STK33 Serine/threonine-protein kinase 33 in Homo sapiens

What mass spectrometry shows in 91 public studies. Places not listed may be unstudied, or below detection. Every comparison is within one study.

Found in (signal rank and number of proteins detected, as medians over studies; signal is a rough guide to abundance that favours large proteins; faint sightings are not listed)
* testis; rank 1700 of 5700 (1 study)
* NCI-H929 cells; rank 2500 of 8500 (1 study)
* differentiated neurons; rank 1600 of 3200 (1 study)
* embryoid bodies; rank 2600 of 7200 (1 study)
* iPSC-derived neural cells; rank 2800 of 8300 (1 study)
* iPSC-derived astrocytes (Homo sapiens with JC polyomavirus); rank 2900 of 7600 (1 study)
* sperm; rank 2300 of 5000 (3 studies, 2200 to 2500)
* iPSC-derived neuronal cells; rank 2900 of 7600 (1 study)
* nasal epithelium ALI culture; rank 2200 of 4300 (1 study)
* HMy2.C1R cells; rank 3100 of 7700 (1 study)
* embryonic stem cells; rank 3400 of 9300 (2 studies, 2800 to 4100)
* RC-K8 cells; rank 3100 of 7800 (1 study)
* nasal epithelium ALI culture (Homo sapiens with Severe acute respiratory syndrome coronavirus 2); rank 2400 of 4300 (1 study)
* LGG275 astrocytoma cells; rank 2600 of 5300 (1 study)
* hTERT RPE-1 cells; rank 3300 of 7800 (2 studies, 3200 to 3300)
* GSC456 glioblastoma stem cells; rank 3100 of 7000 (1 study)
* MM.1S cells; rank 3300 of 7600 (2 studies, 2900 to 3700)
* JJN-3 cells; rank 3500 of 8400 (1 study)
* bronchoalveolar lavage fluid; rank 2800 of 4600 (1 study)
* honeycomb cyst airway; rank 2500 of 3500 (1 study)
* colon cancer cells; rank 3300 of 6100 (1 study)
* iPSC-derived retinal pigment epithelium; rank 3700 of 7600 (1 study)
* Flp-In 293 cells; rank 3800 of 7700 (1 study)
* cerebral organoids; rank 3800 of 7300 (2 studies, 3100 to 4500)
* blastocyst; rank 3400 of 5800 (1 study)
* PEO1 cells; rank 3600 of 6300 (1 study)
* iPSC-derived dopaminergic neurons; rank 4300 of 8800 (1 study)
* anterior lens capsule; rank 3400 of 5500 (1 study)
* retinal pigment epithelium; rank 3900 of 7100 (1 study)
* HAP1 cells; rank 4100 of 7600 (1 study)
* HEK293 Flp-In cells; rank 4400 of 8400 (1 study)
* iPSC-derived neurons; rank 3600 of 5400 (2 studies, 2600 to 4600)
* kidney tubular epithelial cells; rank 4700 of 9200 (1 study)
* renal proximal tubular epithelial cells; rank 4400 of 7500 (1 study)
* differentiated neural progenitor cells; rank 3900 of 5900 (1 study)
* HT-29 cells; rank 4400 of 7500 (1 study)
* MDA-MB-231 cells; rank 4500 of 7700 (3 studies, 4400 to 5700)
* renal proximal tubular epithelial cells (Homo sapiens with BK polyomavirus); rank 4500 of 7500 (1 study)
* induced pluripotent stem cells; rank 4700 of 8000 (5 studies, 2700 to 5900)
* T-ALL cells; rank 4700 of 7500 (1 study)
* LNCaP AI cells; rank 4500 of 6700 (1 study)
* MFM223 and MDA-MB-231 cells; rank 4700 of 6900 (1 study)
* ARPE-19 cells; rank 5200 of 8300 (1 study)
* HEK293 cells; rank 5300 of 8200 (7 studies, 3600 to 6600)
* foreskin fibroblasts; rank 5000 of 7200 (1 study)
* D283 Med cells; rank 5700 of 9600 (1 study)
* HEK293T cells; rank 5600 of 8500 (3 studies, 4700 to 5900)
* SH-SY5Y cells; rank 5700 of 8200 (2 studies, 5000 to 6400)
* U2OS cells; rank 6000 of 8700 (1 study)
* LS180 cells; rank 7400 of 11000 (1 study)
* iPSC-derived cardiomyocytes; rank 7600 of 11000 (1 study)

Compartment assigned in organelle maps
* nucleus (UniProt gives cytoplasm and cytoskeleton); U2OS cells
* nucleus; HEK293 cells

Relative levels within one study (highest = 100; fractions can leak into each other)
* embryoid bodies 100, induced pluripotent stem cells 86, foreskin fibroblasts 32
* embryoid bodies 100, embryonic stem cells 93, foreskin fibroblasts 52
* MOLT-13 cells 100, MOLT-14 cells 86, 380 cells 83, COG-LL-402h cells 65, down to DND-41 cells 3
* CCRF-SB cells 100, MOLT-14 cells 98, RPMI-8402 cells 74, HPB-ALL cells 71, down to KOPN-8 cells 7
* fractions of neural stem cells: cytosol 100, whole 81, nucleus 41

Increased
* EBV infection (4 days) vs uninfected, in primary B cells isolated from human peripheral blood and cultured: 2× (n=3)
* EBV infection (7 days) vs uninfected, in primary B cells isolated from human peripheral blood and cultured: 2.2× (n=3)
* EBV infection (14 days) vs uninfected, in primary B cells isolated from human peripheral blood and cultured: 2.1× (n=3)
* EBV infection (28 days) vs uninfected, in primary B cells isolated from human peripheral blood and cultured: 2.4× (n=3)
* 30 days of differentiation vs undifferentiated stem cells, in human neocortex-derived neuroepithelial stem cell cultures: 12× (n=3)
* 60 days of differentiation vs undifferentiated stem cells, in human neocortex-derived neuroepithelial stem cell cultures: 8.9× (n=3)
* 90 days of differentiation vs undifferentiated stem cells, in human neocortex-derived neuroepithelial stem cell cultures: 10× (n=3)
* 120 days of differentiation vs undifferentiated stem cells, in human neocortex-derived neuroepithelial stem cell cultures: 2.8× (n=2)
* chronic heat stress 39 °C for 4 days vs 37 °C, Hsp90β knockout, in human HEK293T cells: 7.2× (n=3)
* iPSC 201B7 vs parental dermal fibroblasts, in human induced pluripotent stem cells 201B7 vs human dermal fibroblasts HDF1388 in culture: quantified only in iPSC (n=3)
* day 60 vs day 5 of maturation, wild type, in human iPSC-derived cardiomyocytes: 2.6× (n=3)
* day 60 vs day 5 of maturation, cTnC D65A mutant, in human iPSC-derived cardiomyocytes: 5× (n=3)
* large cell neuroendocrine carcinoma vs adenocarcinoma, in early-stage non-small cell lung cancer tumours: 1.5× (n=10)
* day 3 vs day 0 of neuronal induction, 2D culture, in human ReNcell neural stem cells differentiated into neurons: 1.8× (n=2)
* day 8 vs day 0 of neuronal induction, 2D culture, in human ReNcell neural stem cells differentiated into neurons: 2.4× (n=2)
* day 18 vs day 0 of neuronal induction, 2D culture, in human ReNcell neural stem cells differentiated into neurons: 2.3× (n=2)
* day 3 vs day 0 of neuronal induction, 3D culture, in human ReNcell neural stem cells differentiated into neurons: 1.6× (n=2); this study has 2 more such comparisons
* differentiated vs undifferentiated, wild type, in human SH-SY5Y neuroblastoma cells: quantified only in Diff WT (n=3)
* differentiation for 10 days vs undifferentiated, wild type, in human SH-SY5Y neuroblastoma cells: 1.7× (n=3)

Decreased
* cortical organoids (IDMA medium) vs undifferentiated iPSCs, in 10-week cortical organoids differentiated from human induced pluripotent stem cells vs human induced pluripotent stem cells (UCLiOO017-A-1 line): quantified only in iPSC (n=3)
* covalent PIN1 inhibitor CL41 vs DMSO, in cultured human cells: 1.5× (n=2)
* covalent PIN1 inhibitor CL71 vs DMSO, in cultured human cells: 1.4× (n=2)
* embryoid body differentiation vs undifferentiated stem cells, in embryoid bodies differentiated from human HS980 embryonic stem cells vs human HS980 embryonic stem cells: 1.6× (n=3)
* STIL vs FOXJ1-negative epithelium, in laser-microdissected epithelial cells from human fallopian tube lesions and high-grade serous carcinoma: 2.4× (n=8)
* DMAG-17 (3 days) vs untreated, in proliferative early-passage human IMR90 lung fibroblasts: 4.2× (n=3)
* Ngn2-induced neurons (18 days) vs hiPSCs, in human hiPSC-derived Ngn2-induced neurons vs human hiPSCs: 2.3× (n=2)
* day 6 vs day 0 of neuronal differentiation, in H9 human embryonic stem cells differentiating into induced neurons by NGN2 induction: 1.3× (n=2)
* day 10 vs day 0 of neuronal differentiation, in H9 human embryonic stem cells differentiating into induced neurons by NGN2 induction: 1.8× (n=2)
* day 12 vs day 0 of neuronal differentiation, in H9 human embryonic stem cells differentiating into induced neurons by NGN2 induction: 1.5× (n=2)
* day 7 of neuronal induction vs undifferentiated iPSCs, in human iPSC-derived cells carrying doxycycline-inducible NGN2, cultured feeder-free: quantified only in iPSC (n=3)
* iPSC-derived endothelial cells (day 21) vs undifferentiated iPSCs, in human iPSC-derived endothelial cells vs human induced pluripotent stem cells: quantified only in iPSC (n=3)
* day 17 of differentiation vs day 0, in human induced pluripotent stem cells differentiated into keratinocytes in culture: quantified only in Day 0 (n=5)
* day 10 of neuronal differentiation vs undifferentiated iPSCs, in human KOLF2.1J iPSCs differentiated into neurons in culture: 2.3× (n=5)
* day 14 of neuronal differentiation vs undifferentiated iPSCs, in human KOLF2.1J iPSCs differentiated into neurons in culture: 2.8× (n=5)
* day 21 of neuronal differentiation vs undifferentiated iPSCs, in human KOLF2.1J iPSCs differentiated into neurons in culture: 2.7× (n=5)
* day 7 of differentiation vs day 0 iPSCs, in human Ff-I01 iPSCs differentiated into hepatocyte-like cells in 2D culture: 2.6× (n=3)
* day 9 of differentiation vs day 0 iPSCs, in human Ff-I01 iPSCs differentiated into hepatocyte-like cells in 2D culture: 2.1× (n=3)
* day 11 of differentiation vs day 0 iPSCs, in human Ff-I01 iPSCs differentiated into hepatocyte-like cells in 2D culture: 2.8× (n=3)
* day 13 of differentiation vs day 0 iPSCs, in human Ff-I01 iPSCs differentiated into hepatocyte-like cells in 2D culture: 3.7× (n=3); this study has 2 more such comparisons
* 10 nM R1881 vs ethanol vehicle, in human LNCaP cells grown in charcoal-stripped serum medium: 1.8× (n=3)
* squamous cell carcinoma vs adenocarcinoma, in early-stage non-small cell lung cancer tumours: 1.3× (n=32)
* large cell carcinoma vs adenocarcinoma, in early-stage non-small cell lung cancer tumours: 1.4× (n=22)
* palbociclib (7 days) vs DMSO, in serum-containing medium, in human MDA-MB-231 breast cancer cells: 1.4× (n=2)
* WEHI-092 (10 µM, 24 h) vs DMSO, in human MDA-MB-231 breast cancer cells: 1.6× (n=5)
* WEHI-092 (6 h) vs DMSO, in human MDA-MB-231 breast cancer cells: 1.7× (n=5)
* WEHI-092 (24 h) vs DMSO, in human MDA-MB-231 breast cancer cells: 1.6× (n=5)
* IFN-γ (48 h) vs no IFN-γ, both with PTP4A1 siRNA, in human NCI-H1944 lung adenocarcinoma cells: 1.5× (n=3)
* palbociclib alone (enlarged) vs palbociclib plus Torin1 for 6 days, in human RPE1 cells arrested in G1 with palbociclib: 1.7× (n=3)
* day 60 vs day 40, in intact dorsal forebrain-enriched telencephalic organoids grown from human H9 embryonic stem cells: 1.5× (n=3)

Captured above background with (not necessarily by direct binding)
* XO44 probe vs no probe, in XO44 kinase-probe pull-downs from human HEK293T cells: quantified only in probe only (n=2)
* XO44 probe vs DMSO without probe, in streptavidin pull-downs from human RPE1 cells: quantified only in RPE1 XO44 (n=2)

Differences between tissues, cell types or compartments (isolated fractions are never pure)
* FOXJ1-positive vs FOXJ1-negative epithelium, in laser-microdissected epithelial cells from human fallopian tube lesions and high-grade serous carcinoma: 3.5× higher (n=25)
* fibroblasts vs iPSCs, in Homo sapiens: 2.7× lower (n=3)
* foreskin fibroblasts vs H9 embryonic stem cells, in Homo sapiens: 1.8× lower (n=3)
* HT-29 cells vs iPSCs, in Homo sapiens: 5.9× lower (n=3)
* nucleus vs whole cell input, in human neural stem cells: 1.8× lower (n=4)
* nucleus vs cytosol, in human neural stem cells: 2.4× lower (n=4)
* RKO cells vs iPSCs, in Homo sapiens: 9.9× lower (n=3)

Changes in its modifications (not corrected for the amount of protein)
* S441 phosphorylation (Q9BYT3): monkeypox virus infection (12 h) vs mock, in human foreskin fibroblast HFF-1 cells: 4.1× higher (n=5)
* S80 phosphorylation (Q9BYT3): 30 min anti-IgM stimulation vs unstimulated, both with DMSO solvent, in human BL-2 Burkitt lymphoma cells: 1.9× higher (n=2)
* S87 phosphorylation (Q9BYT3): USP7 inhibitor (2 h) vs untreated, in human retinal pigment epithelial cells: 1.7× higher (n=3)
* S87 phosphorylation (Q9BYT3): USP7 inhibitor (4 h) vs untreated, in human retinal pigment epithelial cells: 1.7× higher (n=2)
* S87 phosphorylation (Q9BYT3): okadaic acid vs untreated, in human retinal pigment epithelial cells: 1.5× higher (n=3)
* T421 phosphorylation (Q9BYT3): 30 min anti-IgM stimulation vs unstimulated, both with DMSO solvent, in human BL-2 Burkitt lymphoma cells: 1.4× lower (n=2)
* T440 and/or S441 phosphorylation (Q9BYT3): brigatinib (2.5 µM, 24 h) vs untreated, in human OVCAR-8 ovarian cancer cells: 1.7× higher (n=3)
* T488 phosphorylation (Q9BYT3): 30 min anti-IgM stimulation vs unstimulated, both with DMSO solvent, in human BL-2 Burkitt lymphoma cells: 2.8× lower (n=2)